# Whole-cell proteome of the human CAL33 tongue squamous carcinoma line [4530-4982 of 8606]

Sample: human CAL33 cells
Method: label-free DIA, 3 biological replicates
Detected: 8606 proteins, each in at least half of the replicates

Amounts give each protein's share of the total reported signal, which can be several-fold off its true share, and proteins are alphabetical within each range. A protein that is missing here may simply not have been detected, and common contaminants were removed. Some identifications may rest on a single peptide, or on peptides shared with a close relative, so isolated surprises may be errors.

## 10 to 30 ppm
symbol	description
ABCC5	ATP-binding cassette sub-family C member 5
ABHD16A	Phosphatidylserine lipase ABHD16A
ACAA2	3-ketoacyl-CoA thiolase, mitochondrial
ACBD6	Acyl-CoA-binding domain-containing protein 6
ACTR6	Actin-related protein 6
ACY1	Aminoacylase-1
ADGRE1	Adhesion G protein-coupled receptor E1
ADGRE2	Adhesion G protein-coupled receptor E2
ADGRE5	Adhesion G protein-coupled receptor E5
AFAP1L2	Actin filament-associated protein 1-like 2
AGAP2	Arf-GAP with GTPase, ANK repeat and PH domain-containing protein 2
ALDH1A1	Aldehyde dehydrogenase 1A1
ANAPC5	Anaphase-promoting complex subunit 5
ANKRD22	Ankyrin repeat domain-containing protein 22
ANO8	Anoctamin-8
APOBEC3B	DNA dC->dU-editing enzyme APOBEC-3B
APOL3	Apolipoprotein L3
ARFRP1	ADP-ribosylation factor-related protein 1
ARHGAP12	Rho GTPase-activating protein 12
ARHGAP18	Rho GTPase-activating protein 18
ARHGAP30	Rho GTPase-activating protein 30
ARHGAP5	Rho GTPase-activating protein 5
ARHGEF10L	Rho guanine nucleotide exchange factor 10-like protein
ARHGEF4	Rho guanine nucleotide exchange factor 4
ARL6IP6	ADP-ribosylation factor-like protein 6-interacting protein 6
ARMC10	Armadillo repeat-containing protein 10
ASAH1	Acid ceramidase
ASAP2	Arf-GAP with SH3 domain, ANK repeat and PH domain-containing protein 2
ASDURF	ASNSD1 upstream open reading frame protein
ASF1A	Histone chaperone ASF1A
ATAD3B	ATPase family AAA domain-containing protein 3B
ATP13A3	Cation-transporting ATPase
ATRX	Transcriptional regulator ATRX
AUH	Methylglutaconyl-CoA hydratase, mitochondrial
B4GALT6	Beta-1,4-galactosyltransferase 6
BAG4	BAG family molecular chaperone regulator 4
BBLN	Bublin coiled-coil protein
BOD1L1	Biorientation of chromosomes in cell division protein 1-like 1
BOLA1	BolA-like protein 1
BPTF	Nucleosome-remodeling factor subunit BPTF
BRCC3	Lys-63-specific deubiquitinase BRCC36
BRWD1	Bromodomain and WD repeat-containing protein 1
BTBD2	BTB/POZ domain-containing protein 2
C9orf40	Uncharacterized protein C9orf40
CA8	Carbonic anhydrase-related protein
CALB2	Calretinin
CAMK1D	Calcium/calmodulin-dependent protein kinase type 1D
CAMK2B	Calcium/calmodulin-dependent protein kinase type II subunit beta
CAMLG	Guided entry of tail-anchored proteins factor CAMLG
CBX8	Chromobox protein homolog 8
CCDC25	Coiled-coil domain-containing protein 25
CCDC86	Coiled-coil domain-containing protein 86
CCDC97	Coiled-coil domain-containing protein 97
CCM2	Cerebral cavernous malformations 2 protein
CCN1	CCN family member 1
CCNB2	G2/mitotic-specific cyclin-B2
CCNT2	Cyclin-T2
CDC26	Anaphase-promoting complex subunit CDC26
CDK2AP1	Cyclin-dependent kinase 2-associated protein 1
CDK4	Cyclin-dependent kinase 4
CDKN2A	Cyclin-dependent kinase inhibitor 2A
CDS2	Phosphatidate cytidylyltransferase 2
CEP170	Centrosomal protein of 170 kDa
CERS3	Ceramide synthase 3
CHAMP1	Chromosome alignment-maintaining phosphoprotein 1
CHMP2B	Charged multivesicular body protein 2b
CHMP7	Charged multivesicular body protein 7
CHURC1	Protein Churchill
CIC	Protein capicua homolog
CIZ1	Cip1-interacting zinc finger protein
CLEC16A	Protein CLEC16A
CMC1	COX assembly mitochondrial protein homolog
COG1	Conserved oligomeric Golgi complex subunit 1
COG3	Conserved oligomeric Golgi complex subunit 3
COL17A1	Collagen alpha-1(XVII) chain
COL4A2	Collagen alpha-2(IV) chain
COL6A2	Collagen alpha-2(VI) chain
COPRS	Coordinator of PRMT5 and differentiation stimulator
COQ8B	Atypical kinase COQ8B, mitochondrial
COX7A2L	Cytochrome c oxidase subunit 7A2-like, mitochondrial
CRABP1	Cellular retinoic acid-binding protein 1
CRIPT	Cysteine-rich PDZ-binding protein
CSNK1E	Casein kinase I isoform epsilon
CSTF2T	Cleavage stimulation factor subunit 2 tau variant
CTTNBP2NL	CTTNBP2 N-terminal-like protein
CUL2	Cullin-2
CUL5	Cullin-5
CYTH1	Cytohesin-1
CYTH3	Cytohesin-3
DAP	Death-associated protein 1
DAZAP2	DAZ-associated protein 2
DCAF8	DDB1- and CUL4-associated factor 8
DCBLD2	Discoidin, CUB and LCCL domain-containing protein 2
DCXR	L-xylulose reductase
DHODH	Dihydroorotate dehydrogenase (quinone), mitochondrial
DHRS4	Dehydrogenase/reductase SDR family member 4
DHX40	Probable ATP-dependent RNA helicase DHX40
DICER1	Endoribonuclease Dicer
DMWD	Dystrophia myotonica WD repeat-containing protein
DNAAF10	Dynein axonemal assembly factor 10
DNAH12	Dynein axonemal heavy chain 12
DNAJC30	DnaJ homolog subfamily C member 30, mitochondrial
DNMBP	Dynamin-binding protein
DROSHA	Ribonuclease 3
DTX2	Probable E3 ubiquitin-protein ligase DTX2
DVL3	Segment polarity protein dishevelled homolog DVL-3
ECHDC3	Enoyl-CoA hydratase domain-containing protein 3, mitochondrial
ECT2	Protein ECT2
EED	Polycomb protein EED
EGLN1	Egl nine homolog 1
EIF4EBP2	Eukaryotic translation initiation factor 4E-binding protein 2
EIPR1	EARP and GARP complex-interacting protein 1
ELF2	ETS-related transcription factor Elf-2
ELP3	Elongator complex protein 3
EML3	Echinoderm microtubule-associated protein-like 3
EPB41L5	Band 4.1-like protein 5
EPS8	Epidermal growth factor receptor kinase substrate 8
ERCC1	DNA excision repair protein ERCC-1
ERCC4	DNA repair endonuclease XPF
FADS3	Fatty acid desaturase 3
FAHD2A	Oxaloacetate tautomerase FAHD2A, mitochondrial
FAM120B	Constitutive coactivator of peroxisome proliferator-activated receptor gamma
FAM120C	Constitutive coactivator of PPAR-gamma-like protein 2
FAM32A	Protein FAM32A
FAM83A	Protein FAM83A
FAM9C/FAM9B	Protein FAM9C
FBXO2	F-box only protein 2
FBXO44	F-box only protein 44
FKBP14	Peptidyl-prolyl cis-trans isomerase FKBP14
FKBP5	Peptidyl-prolyl cis-trans isomerase FKBP5
FKBPL	FK506-binding protein-like
FN3KRP	Ketosamine-3-kinase
FOSL1	Fos-related antigen 1
FRMD8	FERM domain-containing protein 8
FTSJ1	tRNA (cytidine(32)/guanosine(34)-2'-O)-methyltransferase
G6PC3	Glucose-6-phosphatase 3
GAN	Gigaxonin
GATA6	Transcription factor GATA-6
GCC1	GRIP and coiled-coil domain-containing protein 1
GCDH	Glutaryl-CoA dehydrogenase, mitochondrial
GCFC2	Intron Large complex component GCFC2
GDE1	Glycerophosphodiester phosphodiesterase 1
GFM2	Ribosome-releasing factor 2, mitochondrial
GGA2	ADP-ribosylation factor-binding protein GGA2
GLG1	Golgi apparatus protein 1
GMNN	Geminin
GNPAT	Dihydroxyacetone phosphate acyltransferase
GPATCH1	G patch domain-containing protein 1
GPATCH8	G patch domain-containing protein 8
GSTCD	Glutathione S-transferase C-terminal domain-containing protein
GTF2A2	Transcription initiation factor IIA subunit 2
GTF2H1	General transcription factor IIH subunit 1
GTF2H4	General transcription factor IIH subunit 4
GTPBP6	Putative GTP-binding protein 6
HACL1	2-hydroxyacyl-CoA lyase 1
HAUS4	HAUS augmin-like complex subunit 4
HDAC3	Histone deacetylase 3
HECTD3	E3 ubiquitin-protein ligase HECTD3
HINT3	Adenosine 5'-monophosphoramidase HINT3
HLA-E	HLA class I histocompatibility antigen, alpha chain E
HLTF	Helicase-like transcription factor
HMGCL	Hydroxymethylglutaryl-CoA lyase, mitochondrial
HPDL	4-hydroxyphenylpyruvate dioxygenase-like protein
HPF1	Histone PARylation factor 1
HSD17B8	(3R)-3-hydroxyacyl-CoA dehydrogenase
HSPA13	Heat shock 70 kDa protein 13
HTRA2	Serine protease HTRA2, mitochondrial
IKBKG	NF-kappa-B essential modulator
IL1RAP	Interleukin-1 receptor accessory protein
INO80E	INO80 complex subunit E
INPP1	Inositol polyphosphate 1-phosphatase
INTS10	Integrator complex subunit 10
INTS12	Integrator complex subunit 12
INTS7	Integrator complex subunit 7
INTS8	Integrator complex subunit 8
ITGAL	Integrin alpha-L
ITGB5	Integrin beta-5
ITGB6	Integrin beta-6
ITPR1	Inositol 1,4,5-trisphosphate-gated calcium channel ITPR1
IVL	Involucrin
JAGN1	Protein jagunal homolog 1
KAT8	Histone acetyltransferase KAT8
KCNJ10	ATP-sensitive inward rectifier potassium channel 10
KDF1	Keratinocyte differentiation factor 1
KIF13B	Kinesin-like protein KIF13B
KIF1B	Kinesin-like protein KIF1B
KIF4A	Chromosome-associated kinesin KIF4A
KLHL13	Kelch-like protein 13
KLK8	Kallikrein-8
LARP1B	La-related protein 1B
LATS1	Serine/threonine-protein kinase LATS1
LENG1	Leukocyte receptor cluster member 1
LLPH	Protein LLP homolog
LPCAT1	Lysophosphatidylcholine acyltransferase 1
LRRC57	Leucine-rich repeat-containing protein 57
LRRC8E	Volume-regulated anion channel subunit LRRC8E
MAML1	Mastermind-like protein 1
MAP3K20	Mitogen-activated protein kinase kinase kinase 20
MAP7D3	MAP7 domain-containing protein 3
MAPKAPK2	MAP kinase-activated protein kinase 2
MAPKBP1	Mitogen-activated protein kinase-binding protein 1
MASTL	Serine/threonine-protein kinase greatwall
MAX	Protein max
MCL1	Induced myeloid leukemia cell differentiation protein Mcl-1
MCPH1	Microcephalin
MCRIP1	Mapk-regulated corepressor-interacting protein 1
MECP2	Methyl-CpG-binding protein 2
MED1	Mediator of RNA polymerase II transcription subunit 1
MED10	Mediator of RNA polymerase II transcription subunit 10
MED14	Mediator of RNA polymerase II transcription subunit 14
MED19	Mediator of RNA polymerase II transcription subunit 19
MED21	Mediator of RNA polymerase II transcription subunit 21
MED23	Mediator of RNA polymerase II transcription subunit 23
MED4	Mediator of RNA polymerase II transcription subunit 4
MED6	Mediator of RNA polymerase II transcription subunit 6
MED8	Mediator of RNA polymerase II transcription subunit 8
MEN1	Menin
MIB1	E3 ubiquitin-protein ligase MIB1
MICU2	Calcium uptake protein 2, mitochondrial
MID1IP1	Mid1-interacting protein 1
MIS12	Protein MIS12 homolog
MIS18A	Protein Mis18-alpha
MLLT1	Protein ENL
MLST8	Target of rapamycin complex subunit LST8
MNAT1	CDK-activating kinase assembly factor MAT1
MON2	Protein MON2 homolog
MOSPD2	Motile sperm domain-containing protein 2
MPDU1	Mannose-P-dolichol utilization defect 1 protein
MPLKIP	M-phase-specific PLK1-interacting protein
MRPL42	Large ribosomal subunit protein mL42
MRPS24	Small ribosomal subunit protein uS3m
MRS2	Magnesium transporter MRS2 homolog, mitochondrial
MST1R	Macrophage-stimulating protein receptor
MT-ND1	NADH-ubiquinone oxidoreductase chain 1
MTCL1	Microtubule cross-linking factor 1
MTERF3	Transcription termination factor 3, mitochondrial
MTMR2	Phosphatidylinositol-3,5-bisphosphate 3-phosphatase MTMR2
MYO19	Unconventional myosin-XIX
MYO5A	Unconventional myosin-Va
MYO9B	Unconventional myosin-IXb
NAA38	N-alpha-acetyltransferase 38, NatC auxiliary subunit
NAA80	N-alpha-acetyltransferase 80
NAF1	H/ACA ribonucleoprotein complex non-core subunit NAF1
NCBP2AS2	Protein NCBP2AS2
NDC80	Kinetochore protein NDC80 homolog
NDFIP2	NEDD4 family-interacting protein 2
NDUFAF1	Complex I intermediate-associated protein 30, mitochondrial
NEK6	Serine/threonine-protein kinase Nek6
NF1	Neurofibromin
NFATC2	Nuclear factor of activated T-cells, cytoplasmic 2
NFKB2	Nuclear factor NF-kappa-B p100 subunit
NLRP13	NACHT, LRR and PYD domains-containing protein 13
NOA1	Nitric oxide-associated protein 1
NOL12	Nucleolar protein 12
NOP9	Nucleolar protein 9
NR2F1	COUP transcription factor 1
NR2F6	Nuclear receptor subfamily 2 group F member 6
NRAS	GTPase NRas
NSMCE3	Non-structural maintenance of chromosomes element 3 homolog
NUBPL	Iron-sulfur cluster transfer protein NUBPL
NUDT10	Diphosphoinositol polyphosphate phosphohydrolase 3-alpha
NUDT12	NAD-capped RNA hydrolase NUDT12
NUDT4B/NUDT4	Diphosphoinositol polyphosphate phosphohydrolase NUDT4B
OAS2	2'-5'-oligoadenylate synthase 2
ODR4	Protein odr-4 homolog
ORC2	Origin recognition complex subunit 2
ORMDL3	ORM1-like protein 3
PAAF1	Proteasomal ATPase-associated factor 1
PACC1	Proton-activated chloride channel
PACS1	Phosphofurin acidic cluster sorting protein 1
PALS1	Protein PALS1
PARD6B	Partitioning defective 6 homolog beta
PARG	Poly(ADP-ribose) glycohydrolase
PARP9	Protein mono-ADP-ribosyltransferase PARP9
PARVA	Alpha-parvin
PARVB	Beta-parvin
PCBD2	Pterin-4-alpha-carbinolamine dehydratase 2
PCF11	Pre-mRNA cleavage complex 2 protein Pcf11
PCIF1	mRNA (2'-O-methyladenosine-N(6)-)-methyltransferase
PDXP	Chronophin
PGGT1B	Geranylgeranyl transferase type-1 subunit beta
PGM2L1	Glucose 1,6-bisphosphate synthase
PHF3	PHD finger protein 3
PHF8	Histone lysine demethylase PHF8
PHKA1	Phosphorylase b kinase regulatory subunit alpha, skeletal muscle isoform
PIP4K2A	Phosphatidylinositol 5-phosphate 4-kinase type-2 alpha
PISD	Phosphatidylserine decarboxylase proenzyme, mitochondrial
PKP4	Plakophilin-4
PLEKHG3	Pleckstrin homology domain-containing family G member 3
PLPP6	Polyisoprenoid diphosphate/phosphate phosphohydrolase PLPP6
PMF1	Polyamine-modulated factor 1
PNKP	Bifunctional polynucleotide phosphatase/kinase
POLR3E	DNA-directed RNA polymerase III subunit RPC5
POMGNT2	Protein O-linked-mannose beta-1,4-N-acetylglucosaminyltransferase 2
PPIL2	RING-type E3 ubiquitin-protein ligase PPIL2
PPP2R5A	Serine/threonine-protein phosphatase 2A 56 kDa regulatory subunit alpha isoform
PPWD1	Peptidylprolyl isomerase domain and WD repeat-containing protein 1
PRAF2	PRA1 family protein 2
PRUNE1	Exopolyphosphatase PRUNE1
PRXL2C	Peroxiredoxin-like 2C
PSMB10	Proteasome subunit beta type-10
PSMB8	Proteasome subunit beta type-8
PSTPIP2	Proline-serine-threonine phosphatase-interacting protein 2
PTGR2	Prostaglandin reductase 2
QDPR	Dihydropteridine reductase
QNG1	Queuosine 5'-phosphate N-glycosylase/hydrolase
RAB11FIP5	Rab11 family-interacting protein 5
RAB22A	Ras-related protein Rab-22A
RAI1	Retinoic acid-induced protein 1
RAMAC	RNA guanine-N7 methyltransferase activating subunit
RAP1A	Ras-related protein Rap-1A
RAP2C	Ras-related protein Rap-2c
RARS2	Probable arginine--tRNA ligase, mitochondrial
RBBP8	DNA endonuclease RBBP8
RBCK1	RanBP-type and C3HC4-type zinc finger-containing protein 1
RBIS	Ribosomal biogenesis factor
RBL1	Retinoblastoma-like protein 1
RBM33	RNA-binding protein 33
RBM6	RNA-binding protein 6
RC3H2	Roquin-2
RELCH	RAB11-binding protein RELCH
RFX1	MHC class II regulatory factor RFX1
RHOT1	Mitochondrial Rho GTPase 1
RIOK1	Serine/threonine-protein kinase RIO1
RIOK2	Serine/threonine-protein kinase RIO2
RLIG1	RNA ligase 1
RNF113A	E3 ubiquitin-protein ligase RNF113A
RNF2	E3 ubiquitin-protein ligase RING2
RNF214	RING finger protein 214
RP9	Retinitis pigmentosa 9 protein
RPAP1	RNA polymerase II-associated protein 1
RPS6KA5	Ribosomal protein S6 kinase alpha-5
RRAS	Ras-related protein R-Ras
RWDD1	RWD domain-containing protein 1
RWDD4	RWD domain-containing protein 4
RXRA	Retinoic acid receptor RXR-alpha
SAP130	Histone deacetylase complex subunit SAP130
SARG	Specifically androgen-regulated gene protein
SCD5	Stearoyl-CoA desaturase 5
SCLT1	Sodium channel and clathrin linker 1
SCPEP1	Retinoid-inducible serine carboxypeptidase
SCRN3	Secernin-3
SDF2	Stromal cell-derived factor 2
SEMA4C	Semaphorin-4C
SESN2	Sestrin-2
SETD9	SET domain-containing protein 9
SETMAR	Histone-lysine N-methyltransferase SETMAR
SGTB	Small glutamine-rich tetratricopeptide repeat-containing protein beta
SH3BGRL	Adapter SH3BGRL
SH3PXD2B	SH3 and PX domain-containing protein 2B
SHQ1	Protein SHQ1 homolog
SIGIRR	Single Ig IL-1-related receptor
SIRPA	Tyrosine-protein phosphatase non-receptor type substrate 1
SIRT1	NAD-dependent protein deacetylase sirtuin-1
SIRT2	NAD-dependent protein deacetylase sirtuin-2
SIRT6	NAD-dependent protein deacylase sirtuin-6
SIX4	Homeobox protein SIX4
SKIC3	Superkiller complex protein 3
SLC25A15	Mitochondrial ornithine transporter 1
SLC30A1	Proton-coupled zinc antiporter SLC30A1
SLC30A7	Zinc transporter 7
SLC35E1	Solute carrier family 35 member E1
SLC44A2	Choline transporter-like protein 2
SLC4A2	Anion exchange protein 2
SMAD3	Mothers against decapentaplegic homolog 3
SMAP2	Stromal membrane-associated protein 2
SMG8	Nonsense-mediated mRNA decay factor SMG8
SNX13	Sorting nexin-13
SPAST	Spastin
SPDL1	Protein Spindly
SSBP3	Single-stranded DNA-binding protein 3
SSH2	Protein phosphatase Slingshot homolog 2
ST3GAL4	CMP-N-acetylneuraminate-beta-galactosamide-alpha-2,3-sialyltransferase 4
STARD5	StAR-related lipid transfer protein 5
STK17A	Serine/threonine-protein kinase 17A
SUGP2	SURP and G-patch domain-containing protein 2
SUPT7L	STAGA complex 65 subunit gamma
SYF2	Pre-mRNA-splicing factor SYF2
SYNE1	Nesprin-1
SYNPO	Synaptopodin
SYNPO2	Synaptopodin-2
TAF2	Transcription initiation factor TFIID subunit 2
TAF6	Transcription initiation factor TFIID subunit 6
TARBP1	tRNA (guanosine(18)-2'-O)-methyltransferase TARBP1
TARBP2	RISC-loading complex subunit TARBP2
TASOR	Protein TASOR
TBC1D22A	TBC1 domain family member 22A
TBC1D5	TBC1 domain family member 5
TCF25	Ribosome quality control complex subunit TCF25
TCF3	Transcription factor E2-alpha
TERF1	Telomeric repeat-binding factor 1
TEX264	Testis-expressed protein 264
TFAP2C	Transcription factor AP-2 gamma
TGFBI	Transforming growth factor-beta-induced protein ig-h3
THG1L	Probable tRNA(His) guanylyltransferase
TIMM23	Mitochondrial import inner membrane translocase subunit Tim23
TINAGL1	Tubulointerstitial nephritis antigen-like
TMEM154	Transmembrane protein 154
TMEM161A	Transmembrane protein 161A
TMEM192	Transmembrane protein 192
TMEM237	Transmembrane protein 237
TMEM63A	Mechanosensitive cation channel TMEM63A
TMEM65	Transmembrane protein 65
TNC	Tenascin
TNIP1	TNFAIP3-interacting protein 1
TNRC6B	Trinucleotide repeat-containing gene 6B protein
TNRC6C	Trinucleotide repeat-containing gene 6C protein
TOR3A	Torsin-3A
TPRN	Taperin
TRAPPC12	Trafficking protein particle complex subunit 12
TRBC2/TRB	T cell receptor beta constant 2
TRIM27	Zinc finger protein RFP
TRIM5	Tripartite motif-containing protein 5
TRIT1	tRNA dimethylallyltransferase
TRMT11	tRNA (guanine(10)-N(2))-methyltransferase TRMT11
TSC2	Tuberin
TSC22D4	TSC22 domain family protein 4
TSPAN14	Tetraspanin-14
TTC39B	Tetratricopeptide repeat protein 39B
TTC39C	Tetratricopeptide repeat protein 39C
TTF2	Transcription termination factor 2
TUBB4A	Tubulin beta-4A chain
TUBGCP4	Gamma-tubulin complex component 4
TYSND1	Peroxisomal leader peptide-processing protease
UBR1	E3 ubiquitin-protein ligase UBR1
UGT8	2-hydroxyacylsphingosine 1-beta-galactosyltransferase
UNC93B1	Protein unc-93 homolog B1
UPK3BL1/UPK3BL2	Uroplakin-3b-like protein 1
UQCC3	Ubiquinol-cytochrome-c reductase complex assembly factor 3
USP36	Ubiquitin carboxyl-terminal hydrolase 36
VHL	von Hippel-Lindau disease tumor suppressor
VMP1	Vacuole membrane protein 1
VPS33A	Vacuolar protein sorting-associated protein 33A
VPS51	Vacuolar protein sorting-associated protein 51 homolog
VPS53	Vacuolar protein sorting-associated protein 53 homolog
WASHC4	WASH complex subunit 4
WBP4	WW domain-binding protein 4
WNK2	Serine/threonine-protein kinase WNK2
WWTR1	WW domain-containing transcription regulator protein 1
XYLB	Xylulose kinase
YEATS4	YEATS domain-containing protein 4
YJU2B	Probable splicing factor YJU2B
ZBTB11	Zinc finger and BTB domain-containing protein 11
ZEB1	Zinc finger E-box-binding homeobox 1
ZFAND1	AN1-type zinc finger protein 1
ZHX1	Zinc fingers and homeoboxes protein 1
ZMYM2	Zinc finger MYM-type protein 2
ZNF574	Zinc finger protein 574
ZNF772	Zinc finger protein 772
ZNF830	Zinc finger protein 830
ZNHIT3	Zinc finger HIT domain-containing protein 3
ZSWIM8	Zinc finger SWIM domain-containing protein 8
ZWILCH	Protein zwilch homolog